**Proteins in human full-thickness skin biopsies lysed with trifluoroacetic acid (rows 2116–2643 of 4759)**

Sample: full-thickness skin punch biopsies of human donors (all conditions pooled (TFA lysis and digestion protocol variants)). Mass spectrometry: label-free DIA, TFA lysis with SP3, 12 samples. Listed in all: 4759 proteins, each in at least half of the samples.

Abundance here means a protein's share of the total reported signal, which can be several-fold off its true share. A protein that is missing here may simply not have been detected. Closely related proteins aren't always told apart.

Symbol	Amount (ppm)	Seen in
BCLAF1	24	12/12
LAS1L	24	12/12
PLXNB2	24	12/12
ITGAV	24	12/12
DTYMK	24	12/12
NRP1	24	12/12
SEL1L	24	12/12
HMGN5	24	12/12
HAGH	24	12/12
GALM	24	12/12
TBCB	24	12/12
UBR4	24	12/12
CSDE1	23	12/12
PPM1B	23	12/12
MCM4	23	12/12
KDSR	23	12/12
MAGED2	23	11/12
GMPR2	23	12/12
DPP9	23	12/12
IFI30	23	12/12
EIF3J	23	12/12
RDH12	23	12/12
ALOX12B	23	12/12
UBQLN1	23	12/12
HNRNPLL	23	12/12
BAG3	23	12/12
BSG	23	12/12
COLEC12	23	12/12
TMEM14C	23	12/12
HGH1	23	12/12
BICD2	23	12/12
ABHD10	23	12/12
PTER	23	12/12
MTCH1	23	12/12
UMPS	23	12/12
M6PR	23	12/12
GALK1	23	12/12
CAPN7	23	12/12
UCHL5	23	12/12
NHSL3	23	12/12
NQO2	23	12/12
NAA50	23	12/12
NIPSNAP1	23	12/12
U2AF1	23	12/12
RNASE4	23	12/12
SACM1L	23	12/12
OPA1	23	12/12
NT5C	23	12/12
BRD4	23	12/12
EML4	23	12/12
RRAGA	23	12/12
COX6B1	23	12/12
VPS36	23	12/12
BCAT2	23	12/12
KANK2	23	12/12
GMFB	23	12/12
CNPY2	23	12/12
OSBPL1A	23	12/12
PTGIS	23	12/12
POR	23	12/12
BCKDHB	23	12/12
FKBP2	22	12/12
RBM19	22	12/12
GUSB	22	12/12
TACC1	22	11/12
BAIAP2	22	12/12
SRSF5	22	12/12
CA12	22	12/12
MBNL1	22	12/12
MOV10	22	12/12
TBCA	22	12/12
MTREX	22	12/12
LAMTOR2	22	12/12
ARHGAP17	22	12/12
PPM1F	22	12/12
OAT	22	12/12
QNG1	22	12/12
NEFL	22	12/12
PHYHD1	22	12/12
NUCB1	22	12/12
DBT	22	12/12
TST	22	12/12
OSTF1	22	12/12
PPP1R9B	22	12/12
CCDC6	22	12/12
SMS	22	12/12
SRRM1	22	12/12
C1QTNF3	22	12/12
RELA	22	12/12
RPL37A	22	12/12
ASPA	22	12/12
ANXA9	22	12/12
TMEM11	22	12/12
FLOT2	22	12/12
UBE2M	22	12/12
HSDL2	22	12/12
SLC35A4	22	12/12
PRPF31	22	12/12
EFL1	22	12/12
NEGR1	22	12/12
FAR2	22	12/12
ATP6V1D	22	12/12
RCN2	22	11/12
RAP2B	22	12/12
LNPK	22	12/12
HLA-DPA1	22	11/12
DCTN6	22	12/12
FLOT1	22	12/12
CPT2	22	12/12
COG1	21	12/12
GLRX3	21	12/12
NCOA5	21	12/12
COPS5	21	12/12
TMEM45A	21	12/12
GABPA	21	12/12
LSM3	21	12/12
SNRPGP15/SNRPG	21	12/12
RAP2C	21	12/12
PLPBP	21	12/12
DBN1	21	12/12
ASPSCR1	21	12/12
PSAP	21	12/12
RPS29	21	12/12
ABCA8	21	12/12
DDX46	21	12/12
RDH11	21	12/12
LZIC	21	12/12
DDI2	21	12/12
PBDC1	21	12/12
TCOF1	21	12/12
F9	21	12/12
HPCAL1	21	9/12
COX7C	21	12/12
EIF4G2	21	12/12
CTHRC1	21	12/12
SART3	21	12/12
IGLV3-21	21	12/12
ASAP1	21	12/12
KYAT3	21	12/12
TM9SF3	21	12/12
ACAA1	21	12/12
FAM114A1	21	12/12
GRB2	21	12/12
NDUFA12	21	12/12
STOML2	21	12/12
PTK2B	21	9/12
MYL3/MYL1	21	12/12
EMILIN1	21	9/12
TJP2	21	12/12
NUCB2	21	12/12
ME2	21	12/12
ANK3	21	12/12
RTRAF	21	12/12
UBA3	21	12/12
SUN1	21	12/12
SSU72	21	11/12
AHSA1	21	12/12
MLEC	21	12/12
PLOD1	21	12/12
VPS25	21	12/12
PPP2R5A	21	12/12
LIMA1	21	12/12
UFD1	21	12/12
PGM3	21	12/12
PITRM1	21	12/12
VPS45	21	12/12
SVIL	21	12/12
SAE1	21	12/12
NDUFA5	20	12/12
UBE2O	20	12/12
OGT	20	12/12
RAB8B	20	12/12
DPM1	20	12/12
ACADSB	20	12/12
F11	20	12/12
DNM1	20	12/12
DCPS	20	12/12
SETD7	20	12/12
PCBD1	20	12/12
SNX9	20	12/12
ACP3	20	12/12
PRPS1	20	12/12
ANKFY1	20	12/12
SLC44A2	20	12/12
HMGCL	20	12/12
MRPL47	20	12/12
PLXDC2	20	12/12
SKIC8	20	12/12
FGFBP1	20	12/12
TSNAX	20	12/12
SSH3	20	12/12
CBX5	20	12/12
NDUFB3	20	12/12
NAXD	20	12/12
IGHV1-18	20	12/12
ENDOD1	20	12/12
SORBS3	20	12/12
LHPP	20	12/12
STX4	20	12/12
EFEMP2	20	12/12
ADI1	20	12/12
MCTS1	20	12/12
RELCH	20	12/12
UBA5	20	12/12
STAG2	20	12/12
HMGCS2	20	12/12
KRT27	20	9/12
NUP43	20	12/12
SMU1	20	12/12
AGRN	20	12/12
NFKB1	20	12/12
SH3GLB1	20	12/12
SERPINB7	20	12/12
NUP62	20	12/12
TNPO2	20	12/12
CD55	20	12/12
RBM39	20	12/12
SNX18	20	12/12
FAM83G	20	12/12
ADPRS	20	12/12
BTN3A3	20	9/12
CPVL	20	12/12
ATP6V0D1	20	12/12
RDX	20	12/12
MTX1	20	12/12
VAMP7	19	12/12
USP48	19	9/12
RAB38	19	12/12
CHMP2A	19	12/12
ATXN2L	19	12/12
CPSF6	19	12/12
GOLGA4	19	12/12
WDR11	19	12/12
AIMP2	19	12/12
MEAK7	19	12/12
ECHDC1	19	12/12
TCEA1	19	12/12
ERGIC3	19	7/12
IGHV3-38	19	12/12
FIS1	19	12/12
PTBP3	19	12/12
FAM98A	19	12/12
ANG	19	12/12
SCCPDH	19	12/12
SCRN1	19	12/12
TOMM22	19	11/12
DSG2	19	12/12
DIP2B	19	12/12
ADAM10	19	12/12
FHL2	19	12/12
PRPF6	19	12/12
PSAPL1	19	11/12
HLA-DQB1	19	12/12
MROH1	19	12/12
CPOX	19	12/12
ITPA	19	12/12
NHERF1	19	12/12
MTA2	19	12/12
AGPS	19	12/12
RTKN	19	11/12
GORASP2	19	12/12
TBC1D5	19	12/12
CRABP1	19	12/12
STAM	19	12/12
PPME1	19	12/12
CYRIB	19	12/12
SNRPB2	19	12/12
CRIP2	19	12/12
SGSH	19	12/12
ELMO1	19	12/12
PAIP1	19	12/12
HDGFL2	19	12/12
LMF2	19	12/12
DPP3	19	12/12
RLIG1	19	9/12
RRM2B	19	12/12
IRF6	19	12/12
SNRNP40	18	12/12
GREM1	18	12/12
SLC27A3	18	12/12
SCPEP1	18	12/12
MAPRE2	18	12/12
SEPHS1	18	12/12
SUMF2	18	12/12
JMJD7	18	12/12
VAMP3	18	12/12
ZRANB2	18	11/12
DUSP23	18	12/12
VIT	18	12/12
NDUFS5	18	12/12
VPS26B	18	12/12
ITIH3	18	12/12
ADSS2	18	12/12
IGLV9-49	18	12/12
PROCR	18	12/12
UFC1	18	12/12
PNPT1	18	12/12
INF2	18	12/12
CARMIL1	18	12/12
USP15	18	12/12
MBOAT7	18	12/12
NAA10	18	12/12
RCC1	18	12/12
RFC5	18	11/12
OMD	18	12/12
VPS4A	18	12/12
CCN5	18	12/12
CYB5R2	18	12/12
IFIT1	18	12/12
COPG2	18	12/12
TBC1D17	18	12/12
PRPH	18	12/12
KRT31	18	12/12
VPS28	18	12/12
EPB41L3	18	12/12
SPTLC1	18	12/12
IPO4	18	12/12
INPP1	18	12/12
SRRT	18	12/12
MINK1	18	12/12
NMNAT3	18	10/12
NCLN	18	12/12
DNAJA1	18	12/12
COQ9	18	12/12
MT-ND5	18	12/12
KLC1	18	12/12
SUSD2	18	12/12
EPB41	18	12/12
STK38L	18	12/12
YKT6	18	12/12
CMAS	18	12/12
SYTL1	18	12/12
STUB1	18	12/12
SUPT5H	18	12/12
SCAMP3	17	12/12
NOC2L	17	12/12
FAM120A	17	12/12
TCERG1	17	12/12
FTSJ3	17	12/12
SRC	17	12/12
CSTA	17	12/12
PLEK	17	12/12
LBR	17	12/12
MYO1E	17	12/12
SRSF10	17	12/12
ARHGEF7	17	12/12
XPO5	17	12/12
ACSS2	17	12/12
HSPH1	17	12/12
PRKRA	17	12/12
BDH1	17	12/12
GLIPR2	17	12/12
ERO1A	17	12/12
TOM1L2	17	12/12
DDX42	17	12/12
SDR9C7	17	12/12
GNS	17	12/12
CSK	17	12/12
CD74	17	12/12
MRI1	17	12/12
SH3PXD2B	17	12/12
PRPSAP1	17	12/12
KPNA3	17	12/12
IPO9	17	12/12
COL5A3	17	12/12
TFRC	17	12/12
ENTPD1	17	12/12
ETFDH	17	12/12
APIP	17	12/12
PLAA	17	12/12
NLN	17	12/12
GOLGA2	17	12/12
ZYX	17	12/12
VBP1	17	12/12
LYPLA2	17	12/12
RBM12	17	12/12
BCKDHA	17	12/12
TP63	17	12/12
ACOX1	17	12/12
IVD	17	12/12
THUMPD1	17	12/12
EMC1	17	12/12
PRPF4	17	12/12
HSPA12B	17	12/12
GYS1	17	12/12
ITPR2	17	12/12
ATXN3	17	12/12
AAMDC	17	12/12
LYVE1	17	11/12
TCHH	17	7/12
ANKRD22	16	12/12
CBR4	16	12/12
DDX60	16	12/12
CHMP5	16	11/12
OPTN	16	12/12
DCTN4	16	12/12
SCFD1	16	12/12
KRT34	16	11/12
SRI	16	12/12
CDK5RAP3	16	12/12
RAB27B	16	12/12
SDCBP	16	12/12
NDUFA8	16	12/12
MARS1	16	12/12
ARL3	16	12/12
GEMIN5	16	11/12
AMPD3	16	12/12
IPO7	16	12/12
EML1	16	12/12
NDUFB4	16	12/12
NRM	16	12/12
NUP155	16	12/12
ARPIN	16	12/12
CDC5L	16	12/12
CPN1	16	12/12
DR1	16	12/12
RAB34	16	12/12
PTPN23	16	12/12
NDUFB9	16	12/12
CBX1	16	12/12
ALYREF	16	12/12
TBC1D4	16	12/12
MSRA	16	12/12
PGK2	16	12/12
TOR1B	16	12/12
IDH3G	16	12/12
PTGES	16	12/12
SDCBP2	16	11/12
MAP2K2	16	12/12
MOSPD2	16	11/12
FAF2	16	12/12
C4BPB	16	12/12
NDUFB5	16	12/12
PRUNE1	16	12/12
TBK1	16	12/12
CLIC3	16	12/12
TLK2	16	9/12
DRG1	16	12/12
ESRP2	16	12/12
PTGDS	16	12/12
MNDA	16	12/12
SNCG	16	12/12
EIF2B4	16	12/12
UBE3C	16	12/12
PSMD10	16	11/12
TMX3	16	12/12
HSPA12A	16	12/12
NDUFAF4	16	12/12
ARHGEF37	16	12/12
GPD1	16	12/12
CPSF2	16	12/12
MAIP1	16	12/12
MCCC1	16	12/12
NSDHL	16	12/12
RAD50	16	12/12
CTBS	16	12/12
PALM2AKAP2	16	12/12
TTC27	16	6/12
RECK	15	12/12
VPS16	15	12/12
OPLAH	15	12/12
TNFAIP2	15	12/12
HM13	15	12/12
CTPS2	15	12/12
PIP4K2C	15	12/12
SMARCB1	15	12/12
ECI2	15	12/12
PFN2	15	11/12
YTHDF2	15	12/12
TRAPPC3	15	12/12
ALDH5A1	15	12/12
STING1	15	12/12
RPRD1B	15	12/12
TAP1	15	12/12
TGOLN2	15	12/12
ARL8A	15	12/12
VANGL2	15	11/12
NUB1	15	12/12
OSBPL8	15	12/12
HMGN1	15	11/12
METAP2	15	12/12
GIMAP4	15	12/12
NRAS	15	12/12
SFXN1	15	12/12
OPA3	15	12/12
GMPPB	15	12/12
SNRPF	15	9/12
DHRS7B	15	12/12
EXOC7	15	12/12
CADM3	15	12/12
ISYNA1	15	12/12
PALLD	15	12/12
BAG6	15	12/12
PRRC1	15	12/12
NPLOC4	15	12/12
CASP7	15	12/12
TMEM30A	15	10/12
RBM4B	15	12/12
F13B	15	12/12
BCL2L13	15	12/12
ALDH1B1	15	12/12
PGAM5	15	12/12
CLASP1	15	11/12
AOX1	15	12/12
U2SURP	15	12/12
IL37	15	12/12
SLC3A2	15	12/12
NDUFS8	15	12/12
LRRFIP1	15	12/12
SNX4	15	12/12
DCAKD	15	12/12
EIF4E2	15	9/12
CTNNBL1	15	12/12
BCAP29	15	12/12
HDAC1	15	12/12
VPS33B	15	12/12
TOP2B	15	12/12
FBXO3	15	12/12
NIPBL	15	7/12
PHYHIP	15	12/12
EEF1E1	15	12/12
RAB24	15	10/12
TBL1XR1	15	12/12
MFGE8	15	12/12
ARFGAP2	15	12/12
MMP14	15	12/12
PTPRC	15	12/12
IGBP1	15	12/12